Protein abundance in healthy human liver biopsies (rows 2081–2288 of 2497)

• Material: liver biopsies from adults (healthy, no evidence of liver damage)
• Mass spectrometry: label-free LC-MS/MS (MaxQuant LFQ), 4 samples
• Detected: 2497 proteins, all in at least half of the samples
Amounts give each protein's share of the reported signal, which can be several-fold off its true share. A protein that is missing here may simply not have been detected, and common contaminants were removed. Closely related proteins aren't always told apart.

rank	gene_name	protein_id	share (ppm)
2081	ACBD3	Q9H3P7	26
2082	MME	P08473	26
2083	VPS35L	Q7Z3J2	26
2084	NUBP1	P53384	26
2085	VTA1	Q9NP79	26
2086	EGFR	P00533	26
2087	MLX	Q9UH92	26
2088	MRPL9	Q9BYD2	26
2089	LGALS9C/LGALS9B/LGALS9	Q6DKI2	25
2090	IMPA1	P29218	25
2091	IGF2R	P11717	25
2092	C8B	P07358	25
2093	RAB32	Q13637	25
2094	ARMC1	Q9NVT9	25
2095	TMEM41B	Q5BJD5	25
2096	NDUFB4	O95168	25
2097	ARSD	P51689	25
2098	ARHGAP35	Q9NRY4	25
2099	NSUN2	Q08J23	25
2100	EFHD2	Q96C19	25
2101	HMOX2	P30519	25
2102	TBXAS1	P24557	24
2103	SERPINF2	P08697	24
2104	RAB5B	P61020	24
2105	DKFZp686M0430	Q5CZB5	24
2106	SEC11A	P67812	24
2107	ERC1	Q8IUD2	24
2108	ARF5	P84085	24
2109	LIMS2	Q7Z4I7	24
2110	GOLGA2	Q08379	24
2111	TBC1D24	Q9ULP9	24
2112	OCLN	Q16625	24
2113	RNF14	Q9UBS8	24
2114	TRIAP1	O43715	23
2115	CLPTM1L	Q96KA5	23
2116	NUP93	Q8N1F7	23
2117	IGKV4-1	P06312	23
2118	KPNA4	O00629	23
2119	ADIRF	Q15847	23
2120	ATXN2	Q99700	23
2121	ABI1	Q8IZP0	23
2122	MT2A	P02795	23
2123	RCC2	Q9P258	23
2124	PDHX	O00330	23
2125	STX4	Q12846	23
2126	ASPG	Q86U10	23
2127	LNPK	Q9C0E8	23
2128	PEX14	O75381	23
2129	SLC19A3	Q9BZV2	23
2130	GOLGA5	Q8TBA6	23
2131	CLCC1	Q96S66	23
2132	RBP7	Q96R05	23
2133	EHBP1	Q8NDI1	23
2134	CORO7-PAM16	A0A0A6YYL4	23
2135	SMC3	Q9UQE7	23
2136	STAB2	Q8WWQ8	23
2137	APIP	Q96GX9	23
2138	COMMD9	Q9P000	23
2139	EMC2	Q15006	23
2140	LYRM7	Q5U5X0	22
2141	PPP2R5A	Q15172	22
2142	HNRNPUL1	Q9BUJ2	22
2143	SEC24B	O95487	22
2144	TBCB	Q99426	22
2145	DDX21	Q9NR30	22
2146	MAN2B1	O00754	22
2147	RPS23	P62266	22
2148	LBR	Q14739	22
2149	LYPLAL1	Q5VWZ2	22
2150	BAIAP2	Q9UQB8	22
2151	BAIAP2L1	Q9UHR4	22
2152	PPP6R2	O75170	22
2153	CPNE1	Q99829	22
2154	SNRNP40	Q96DI7	22
2155	TBL2	Q9Y4P3	22
2156	RRAS2	P62070	22
2157	DMAC1	Q96GE9	22
2158	COLGALT1	Q8NBJ5	22
2159	PDS5A	Q29RF7	22
2160	PHYKPL	Q8IUZ5	22
2161	AAMDC	Q9H7C9	22
2162	MRPS27	Q92552	21
2163	AP1S1	P61966	21
2164	RRAS	P10301	21
2165	CSK	P41240	21
2166	SGPL1	O95470	21
2167	AGFG1	P52594	21
2168	ZC3H15	Q8WU90	21
2169	AGPAT3	Q9NRZ7	21
2170	UFSP2	Q9NUQ7	21
2171	GNAO1	P09471	21
2172	NAGA	P17050	21
2173	HMBS	P08397	21
2174	F7	P08709	21
2175	PTGR3	Q8N4Q0	21
2176	TOLLIP	Q9H0E2	21
2177	TPP1	O14773	21
2178	TNPO3	Q9Y5L0	21
2179	STAT2	P52630	21
2180	WDR59	Q6PJI9	21
2181	POLDIP2	Q9Y2S7	21
2182	PLIN2	Q99541	21
2183	NPC2	P61916	20
2184	COMMD8	Q9NX08	20
2185	NUDT21	O43809	20
2186	NDUFS8	O00217	20
2187	TMX4	Q9H1E5	20
2188	NOP58	Q9Y2X3	20
2189	F12	P00748	20
2190	PARP9	Q8IXQ6	20
2191	U2SURP	O15042	20
2192	AARSD1	Q9BTE6	20
2193	PABPN1	Q86U42	20
2194	CA14	Q9ULX7	20
2195	PANK4	Q9NVE7	20
2196	LAMP2	P13473	20
2197	EIF2AK2	P19525	20
2198	DDX42	Q86XP3	20
2199	BCLAF1	Q9NYF8	20
2200	ZC3H4	Q9UPT8	20
2201	TPMT	P51580	20
2202	HNRNPH2	P55795	20
2203	PIGR	P01833	20
2204	PLEKHA7	Q6IQ23	20
2205	CD302	Q8IX05	19
2206	AP3M1	Q9Y2T2	19
2207	TRIP6	Q15654	19
2208	SOD3	P08294	19
2209	RPL28	P46779	19
2210	LUC7L3	O95232	19
2211	UBE3A	Q05086	19
2212	RABEP1	Q15276	19
2213	TOP1	P11387	19
2214	AGO1	Q9UL18	19
2215	TMLHE	Q9NVH6	19
2216	VPS13C	Q709C8	19
2217	RAD21	O60216	19
2218	P4HA1	P13674	19
2219	TCERG1	O14776	19
2220	TRIR	Q9BQ61	19
2221	ATAD3A	Q9NVI7	19
2222	PPT1	P50897	19
2223	DNAJB1	P25685	19
2224	SKIC3	Q6PGP7	18
2225	DMTN	Q08495	18
2226	FAM8A1	Q9UBU6	18
2227	TUBG1/TUBG2	P23258	18
2228	RNF213	Q63HN8	18
2229	MMAA	Q8IVH4	18
2230	TMEM126A	Q9H061	18
2231	SLC27A3	Q5K4L6	18
2232	SNAP29	O95721	18
2233	PUF60	Q9UHX1	18
2234	NDUFB3	O43676	18
2235	WDR44	Q5JSH3	18
2236	CCDC51	Q96ER9	18
2237	SIRT3	Q9NTG7	18
2238	NDUFA13	Q9P0J0	18
2239	NUP37	Q8NFH4	17
2240	YARS2	Q9Y2Z4	17
2241	NID1	P14543	17
2242	PNN	Q9H307	17
2243	EIF2A	Q9BY44	17
2244	CEACAM1	P13688	17
2245	APOOL	Q6UXV4	17
2246	EXOC3	O60645	17
2247	ALPL	P05186	17
2248	PIP4K2A	P48426	17
2249	TRNT1	Q96Q11	17
2250	GCK	P35557	17
2251	PIR	O00625	17
2252	HSD17B14	Q9BPX1	17
2253	CAD	P27708	17
2254	RECQL	P46063	17
2255	FXR1	P51114	16
2256	NUP155	O75694	16
2257	EXOC1	Q9NV70	16
2258	S100A8	P05109	16
2259	DDX5	P17844	16
2260	NUP62	P37198	16
2261	COL1A1	P02452	16
2262	ELMO1	Q92556	16
2263	EIF3K	Q9UBQ5	16
2264	HMGN5	P82970	16
2265	SRI	P30626	16
2266	SEC16A	O15027	16
2267	EIF4E2	O60573	16
2268	RUFY1	Q96T51	16
2269	PEX16	Q9Y5Y5	16
2270	TFRC	P02786	16
2271	HSPB6	O14558	16
2272	NMI	Q13287	16
2273	CDA	P32320	16
2274	BZW1	Q7L1Q6	16
2275	EIF2B5	Q13144	16
2276	SLC35A3	Q9Y2D2	16
2277	MIEN1	Q9BRT3	16
2278	SIAE	Q9HAT2	15
2279	RPS6KA3	P51812	15
2280	GOLGA3	Q08378	15
2281	POLR2B	P30876	15
2282	PPP1R11	O60927	15
2283	EXOC8	Q8IYI6	15
2284	EWSR1	Q01844	15
2285	V-kappa-3	A0N5G5	15
2286	PCDH1	Q08174	15
2287	RALY	Q9UKM9	15
2288	SLC26A1	Q9H2B4	15